Protein content of mouse kidney from a diabetic nephropathy study (rows 1–180 of 4329)

Whole kidneys were taken from mice in a study of diabetic nephropathy, the kidney damage that develops as a late complication of type 2 diabetes. The animals included controls, diabetic mice and diabetic mice given either liraglutide, a GLP-1 receptor agonist, or empagliflozin, an SGLT2 inhibitor that blocks glucose reabsorption in the proximal tubule. These groups cannot be told apart here, so the list reflects kidney tissue pooled across all of them.

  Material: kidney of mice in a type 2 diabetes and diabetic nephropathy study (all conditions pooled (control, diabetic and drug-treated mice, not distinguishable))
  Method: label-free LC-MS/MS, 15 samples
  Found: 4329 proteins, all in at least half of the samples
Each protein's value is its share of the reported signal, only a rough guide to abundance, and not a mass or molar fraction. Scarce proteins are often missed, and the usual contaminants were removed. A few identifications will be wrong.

| rank | symbol | accession | name | amount (%) |
| --- | --- | --- | --- | --- |
| 1 | Actg1 | P63260 | Actin, cytoplasmic 2 | 2.3 |
| 2 | Atp5f1b | P56480 | ATP synthase F(1) complex catalytic subunit beta, mitochondrial | 1.3 |
| 3 | Atp1a1 | Q8VDN2 | Sodium/potassium-transporting ATPase subunit alpha-1 | 1.3 |
| 4 | Atp5f1a | Q03265 | ATP synthase F(1) complex subunit alpha, mitochondrial | 0.99 |
| 5 | Hspg2 | Q05793 | Basement membrane-specific heparan sulfate proteoglycan core protein | 0.78 |
| 6 | Aco2 | Q99KI0 | Aconitate hydratase, mitochondrial | 0.73 |
| 7 | Myh9 | Q8VDD5 | Myosin-9 | 0.64 |
| 8 | Acsm2 | Q8K0L3 | Acyl-coenzyme A synthetase ACSM2, mitochondrial | 0.56 |
| 9 | Hspa8 | P63017 | Heat shock cognate 71 kDa protein | 0.54 |
| 10 | Gapdh | P16858 | Glyceraldehyde-3-phosphate dehydrogenase | 0.54 |
| 11 | Aldob | Q91Y97 | Fructose-bisphosphate aldolase B | 0.53 |
| 12 | Ehhadh | Q9DBM2 | Peroxisomal bifunctional enzyme | 0.5 |
| 13 | Actn4 | P57780 | Alpha-actinin-4 | 0.5 |
| 14 | H4c1 | P62806 | Histone H4 | 0.49 |
| 15 | Cat | P24270 | Catalase | 0.49 |
| 16 | Prdx5 | P99029 | Peroxiredoxin-5, mitochondrial | 0.47 |
| 17 | Eno1 | P17182 | Alpha-enolase | 0.47 |
| 18 | Actb | Q3UBP6 | Actin, cytoplasmic 1 | 0.46 |
| 19 | Lrp2 | A2ARV4 | Low-density lipoprotein receptor-related protein 2 | 0.46 |
| 20 | Mdh2 | P08249 | Malate dehydrogenase, mitochondrial | 0.44 |
| 21 | H2ax | P27661 | Histone H2AX | 0.42 |
| 22 | Slc25a5 | P51881 | ADP/ATP translocase 2 | 0.42 |
| 23 | Hspd1 | P63038 | 60 kDa heat shock protein, mitochondrial | 0.4 |
| 24 | Sptan1 | P16546 | Spectrin alpha chain, non-erythrocytic 1 | 0.4 |
| 25 | Pgk1 | P09411 | Phosphoglycerate kinase 1 | 0.39 |
| 26 | Ldhb | P16125 | L-lactate dehydrogenase B chain | 0.39 |
| 27 | Pc | Q05920 | Pyruvate carboxylase, mitochondrial | 0.38 |
| 28 | Cltc | Q68FD5 | Clathrin heavy chain 1 | 0.37 |
| 29 | Eef1a1 | P10126 | Elongation factor 1-alpha 1 | 0.36 |
| 30 | Akr1a1 | Q9JII6 | Aldo-keto reductase family 1 member A1 | 0.35 |
| 31 | Tuba1b | P05213 | Tubulin alpha-1B chain | 0.34 |
| 32 | Aldh6a1 | Q9EQ20 | Methylmalonate-semialdehyde/malonate-semialdehyde dehydrogenase [acylating], mitochondrial | 0.34 |
| 33 | Mdh1 | P14152 | Malate dehydrogenase, cytoplasmic | 0.33 |
| 34 | Vdac1 | Q3THL7 | Non-selective voltage-gated ion channel VDAC1 | 0.32 |
| 35 | Hsp90ab1 | P11499 | Heat shock protein HSP 90-beta | 0.32 |
| 36 | Idh2 | P54071 | Isocitrate dehydrogenase [NADP], mitochondrial | 0.32 |
| 37 | Hspa9 | P38647 | Stress-70 protein, mitochondrial | 0.31 |
| 38 | Sptbn1 | Q62261 | Spectrin beta chain, non-erythrocytic 1 | 0.31 |
| 39 | Glud1 | P26443 | Glutamate dehydrogenase 1, mitochondrial | 0.31 |
| 40 | Atp1b1 | P14094 | Sodium/potassium-transporting ATPase subunit beta-1 | 0.3 |
| 41 | Col6a3 | E9PWQ3 | Collagen alpha-3(VI) chain | 0.3 |
| 42 | Flna | Q8BTM8 | Filamin-A | 0.3 |
| 43 | Ogdh | Q60597 | 2-oxoglutarate dehydrogenase complex component E1 | 0.3 |
| 44 | Ass1 | P16460 | Argininosuccinate synthase | 0.29 |
| 45 | Nme2 | Q01768 | Nucleoside diphosphate kinase B | 0.29 |
| 46 | Sdha | Q8K2B3 | Succinate dehydrogenase [ubiquinone] flavoprotein subunit, mitochondrial | 0.28 |
| 47 | Tubb4b/Tubb4a | P68372 | Tubulin beta-4B chain | 0.28 |
| 48 | Tpi1 | P17751 | Triosephosphate isomerase | 0.28 |
| 49 | Acat1 | Q8QZT1 | Acetyl-CoA acetyltransferase, mitochondrial | 0.28 |
| 50 | H3c2 | P84228 | Histone H3.2 | 0.27 |
| 51 | Hspa5 | P20029 | Endoplasmic reticulum chaperone BiP | 0.27 |
| 52 | Aldh2 | P47738 | Aldehyde dehydrogenase, mitochondrial | 0.26 |
| 53 | Acadm | P45952 | Medium-chain specific acyl-CoA dehydrogenase, mitochondrial | 0.25 |
| 54 | Etfa | Q99LC5 | Electron transfer flavoprotein subunit alpha, mitochondrial | 0.25 |
| 55 | Uqcrc2 | Q9DB77 | Cytochrome b-c1 complex subunit 2, mitochondrial | 0.25 |
| 56 | Hist1h2bp/H2bc12/H2bc3/… | Q8CGP2 | Histone H2B type 1-P | 0.25 |
| 57 | Acox1 | Q9R0H0 | Peroxisomal acyl-coenzyme A oxidase 1 | 0.24 |
| 58 | Atp5pd | Q9DCX2 | ATP synthase peripheral stalk subunit d, mitochondrial | 0.24 |
| 59 | Vim | P20152 | Vimentin | 0.24 |
| 60 | Selenbp1 | P17563 | Methanethiol oxidase | 0.24 |
| 61 | Slc27a2 | O35488 | Long-chain fatty acid transport protein 2 | 0.24 |
| 62 | Fbp1 | Q9QXD6 | Fructose-1,6-bisphosphatase 1 | 0.24 |
| 63 | Aldoa | P05064 | Fructose-bisphosphate aldolase A | 0.24 |
| 64 | Msn | P26041 | Moesin | 0.24 |
| 65 | Flnb | Q80X90 | Filamin-B | 0.24 |
| 66 | Apoa1 | Q00623 | Apolipoprotein A-I | 0.23 |
| 67 | Umod | Q91X17 | Uromodulin | 0.23 |
| 68 | Uqcrc1 | Q9CZ13 | Cytochrome b-c1 complex subunit 1, mitochondrial | 0.23 |
| 69 | Idh1 | O88844 | Isocitrate dehydrogenase [NADP] cytoplasmic | 0.23 |
| 70 | Sord | Q64442 | Sorbitol dehydrogenase | 0.23 |
| 71 | Ldha | P06151 | L-lactate dehydrogenase A chain | 0.23 |
| 72 | Pkm | P52480 | Pyruvate kinase PKM | 0.22 |
| 73 | Acaa2 | Q8BWT1 | 3-ketoacyl-CoA thiolase, mitochondrial | 0.22 |
| 74 | Gstm1 | P10649 | Glutathione S-transferase Mu 1 | 0.22 |
| 75 | Got2 | P05202 | Aspartate aminotransferase, mitochondrial | 0.22 |
| 76 | Rida | P52760 | 2-iminobutanoate/2-iminopropanoate deaminase | 0.22 |
| 77 | Prdx1 | P35700 | Peroxiredoxin-1 | 0.22 |
| 78 | Acadl | P51174 | Long-chain specific acyl-CoA dehydrogenase, mitochondrial | 0.21 |
| 79 | Tln1 | P26039 | Talin-1 | 0.21 |
| 80 | Krt7 | Q9DCV7 | Keratin, type II cytoskeletal 7 | 0.21 |
| 81 | Ndufs1 | Q91VD9 | NADH-ubiquinone oxidoreductase 75 kDa subunit, mitochondrial | 0.21 |
| 82 | Pdia3 | P27773 | Protein disulfide-isomerase A3 | 0.2 |
| 83 | Aldh1l1 | Q8R0Y6 | Cytosolic 10-formyltetrahydrofolate dehydrogenase | 0.2 |
| 84 | Hsp90b1 | P08113 | Endoplasmin | 0.2 |
| 85 | Hpx | Q91X72 | Hemopexin | 0.2 |
| 86 | Eef2 | P58252 | Elongation factor 2 | 0.2 |
| 87 | Lamc1 | P02468 | Laminin subunit gamma-1 | 0.2 |
| 88 | Pgam1 | Q9DBJ1 | Phosphoglycerate mutase 1 | 0.2 |
| 89 | Psap | Q3U825 | Prosaposin | 0.2 |
| 90 | Vcp | Q01853 | Transitional endoplasmic reticulum ATPase | 0.2 |
| 91 | Ppia | P17742 | Peptidyl-prolyl cis-trans isomerase A | 0.2 |
| 92 | Cox4i1 | P19783 | Cytochrome c oxidase subunit 4 isoform 1, mitochondrial | 0.2 |
| 93 | Keg1 | Q9DCY0 | Glycine N-acyltransferase-like protein Keg1 | 0.19 |
| 94 | Tkt | P40142 | Transketolase | 0.19 |
| 95 | Gpx1 | P11352 | Glutathione peroxidase 1 | 0.19 |
| 96 | Cryz | P47199 | Quinone oxidoreductase | 0.19 |
| 97 | Etfb | Q9DCW4 | Electron transfer flavoprotein subunit beta | 0.19 |
| 98 | Akr1c21 | Q91WR5 | Aldo-keto reductase family 1 member C21 | 0.19 |
| 99 | Immt | Q8CAQ8 | MICOS complex subunit Mic60 | 0.18 |
| 100 | Hadha | Q8BMS1 | Trifunctional enzyme subunit alpha, mitochondrial | 0.18 |
| 101 | Aldh4a1 | Q8CHT0 | Delta-1-pyrroline-5-carboxylate dehydrogenase, mitochondrial | 0.18 |
| 102 | Acadvl | P50544 | Very long-chain specific acyl-CoA dehydrogenase, mitochondrial | 0.18 |
| 103 | Acy3 | Q91XE4 | N-acyl-aromatic-L-amino acid amidohydrolase (carboxylate-forming) | 0.18 |
| 104 | Dbi | P31786 | Acyl-CoA-binding protein | 0.18 |
| 105 | H1-4 | P43274 | Histone H1.4 | 0.18 |
| 106 | P4hb | P09103 | Protein disulfide-isomerase | 0.18 |
| 107 | Vil1 | Q62468 | Villin-1 | 0.18 |
| 108 | Slc25a3 | Q8VEM8 | Solute carrier family 25 member 3 | 0.18 |
| 109 | Nid1 | P10493 | Nidogen-1 | 0.17 |
| 110 | Rps27a/Ubc | P62983 | Ubiquitin-ribosomal protein eS31 fusion protein | 0.17 |
| 111 | Ca2 | P00920 | Carbonic anhydrase 2 | 0.17 |
| 112 | Atp6v1a | P50516 | V-type proton ATPase catalytic subunit A | 0.17 |
| 113 | Lama5 | Q61001 | Laminin subunit alpha-5 | 0.17 |
| 114 | Fbn1 | Q61554 | Fibrillin-1 | 0.17 |
| 115 | Ywhaz | P63101 | 14-3-3 protein zeta/delta | 0.17 |
| 116 | Ephx2 | P34914 | Bifunctional epoxide hydrolase 2 | 0.17 |
| 117 | Ndrg1 | Q62433 | Protein NDRG1 | 0.17 |
| 118 | Serpina3k | P07759 | Serine protease inhibitor A3K | 0.17 |
| 119 | Sod1 | P08228 | Superoxide dismutase [Cu-Zn] | 0.17 |
| 120 | Ldhd | Q7TNG8 | Probable D-lactate dehydrogenase, mitochondrial | 0.17 |
| 121 | Dld | O08749 | Dihydrolipoyl dehydrogenase, mitochondrial | 0.17 |
| 122 | Vwa8 | Q8CC88 | von Willebrand factor A domain-containing protein 8 | 0.16 |
| 123 | Oxct1 | Q9D0K2 | Succinyl-CoA:3-ketoacid coenzyme A transferase 1, mitochondrial | 0.16 |
| 124 | Calr | P14211 | Calreticulin | 0.16 |
| 125 | Lap3 | Q9CPY7 | Cytosol aminopeptidase | 0.16 |
| 126 | Mep1a | P28825 | Meprin A subunit alpha | 0.16 |
| 127 | Dync1h1 | Q9JHU4 | Cytoplasmic dynein 1 heavy chain 1 | 0.16 |
| 128 | Taldo1 | Q93092 | Transaldolase | 0.16 |
| 129 | Ywhae | P62259 | 14-3-3 protein epsilon | 0.16 |
| 130 | Fh | P97807 | Fumarate hydratase, mitochondrial | 0.16 |
| 131 | Pdzk1 | Q9JIL4 | Na(+)/H(+) exchange regulatory cofactor NHE-RF3 | 0.15 |
| 132 | Pzp | Q61838 | Pregnancy zone protein | 0.15 |
| 133 | Col6a1 | Q04857 | Collagen alpha-1(VI) chain | 0.15 |
| 134 | Cndp2 | Q9D1A2 | Cytosolic non-specific dipeptidase | 0.15 |
| 135 | Aldh9a1 | Q9JLJ2 | 4-trimethylaminobutyraldehyde dehydrogenase | 0.15 |
| 136 | Ighg2a | Q9D8L4 |  | 0.14 |
| 137 | Serpina1a | P07758 | Alpha-1-antitrypsin 1-1 | 0.14 |
| 138 | Cs | Q9CZU6 | Citrate synthase, mitochondrial | 0.14 |
| 139 | Gsn | P13020 | Gelsolin | 0.14 |
| 140 | C3 | P01027 | Complement C3 | 0.14 |
| 141 | Cox6b1 | P56391 | Cytochrome c oxidase subunit 6B1 | 0.14 |
| 142 | Lmna | P48678 | Prelamin-A/C | 0.14 |
| 143 | Sardh | Q99LB7 | Sarcosine dehydrogenase, mitochondrial | 0.14 |
| 144 | Atp5pb | Q9CQQ7 | ATP synthase peripheral stalk subunit b, mitochondrial | 0.14 |
| 145 | Cdh16 | O88338 | Cadherin-16 | 0.14 |
| 146 | Aass | Q99K67 | Alpha-aminoadipic semialdehyde synthase, mitochondrial | 0.14 |
| 147 | Apoa4 | P06728 | Apolipoprotein A-IV | 0.14 |
| 148 | Atp5f1c | Q91VR2 | ATP synthase F(1) complex subunit gamma, mitochondrial | 0.14 |
| 149 | Lamb2 | Q61292 | Laminin subunit beta-2 | 0.13 |
| 150 | Fn1 | P11276 | Fibronectin | 0.13 |
| 151 | Anpep | P97449 | Aminopeptidase N | 0.13 |
| 152 | Ivd | Q9JHI5 | Isovaleryl-CoA dehydrogenase, mitochondrial | 0.13 |
| 153 | Glyat | Q91XE0 | Glycine N-acyltransferase | 0.13 |
| 154 | Pebp1 | P70296 | Phosphatidylethanolamine-binding protein 1 | 0.13 |
| 155 | Vcl | Q64727 | Vinculin | 0.13 |
| 156 | Lgals1 | P16045 | Galectin-1 | 0.13 |
| 157 | Atp5po | Q9DB20 | ATP synthase peripheral stalk subunit OSCP, mitochondrial | 0.13 |
| 158 | Nudt19 | P11930 | Acyl-coenzyme A diphosphatase NUDT19 | 0.13 |
| 159 | Tinag | Q91XG7 | Tubulointerstitial nephritis antigen-like | 0.13 |
| 160 | H2ac20/Hist2h2aa1 | Q64523 | Histone H2A type 2-C | 0.12 |
| 161 | Hadhb | Q99JY0 | Trifunctional enzyme subunit beta, mitochondrial | 0.12 |
| 162 | Hsd17b4 | P51660 | Peroxisomal multifunctional enzyme type 2 | 0.12 |
| 163 | Cyb5a | P56395 | Cytochrome b5 | 0.12 |
| 164 | Cycs | P62897 | Cytochrome c, somatic | 0.12 |
| 165 | Cpt2 | P52825 | Carnitine O-palmitoyltransferase 2, mitochondrial | 0.12 |
| 166 | Agrn | A2ASQ1 | Agrin | 0.12 |
| 167 | Gatm | Q9D964 | Glycine amidinotransferase, mitochondrial | 0.12 |
| 168 | Iqgap1 | Q9JKF1 | Ras GTPase-activating-like protein IQGAP1 | 0.12 |
| 169 | Tkfc | Q8VC30 | Triokinase/FMN cyclase | 0.12 |
| 170 | Prdx6 | O08709 | Peroxiredoxin-6 | 0.12 |
| 171 | Myl6 | Q60605 | Myosin light polypeptide 6 | 0.12 |
| 172 | Cyc1 | Q9D0M3 | Cytochrome c1, heme protein, mitochondrial | 0.12 |
| 173 | Gstm2 | P15626 | Glutathione S-transferase Mu 2 | 0.12 |
| 174 | Q91V76 | Q91V76 | Ester hydrolase C11orf54 homolog | 0.12 |
| 175 | Decr1 | Q9CQ62 | 2,4-dienoyl-CoA reductase [(3E)-enoyl-CoA-producing], mitochondrial | 0.12 |
| 176 | Gpx3 | P46412 | Glutathione peroxidase 3 | 0.12 |
| 177 | Pck1 | Q9Z2V4 | Phosphoenolpyruvate carboxykinase, cytosolic [GTP] | 0.12 |
| 178 | Canx | P35564 | Calnexin | 0.12 |
| 179 | Suclg1 | Q9WUM5 | Succinate--CoA ligase [ADP/GDP-forming] subunit alpha, mitochondrial | 0.12 |
| 180 | Acads | Q07417 | Short-chain specific acyl-CoA dehydrogenase, mitochondrial | 0.12 |

Proximal tubule proteins stand out near the top, including the endocytic receptor megalin (Lrp2), aldolase B, Acsm2 and the peroxisomal enzyme Ehhadh, alongside many mitochondrial energy-metabolism enzymes.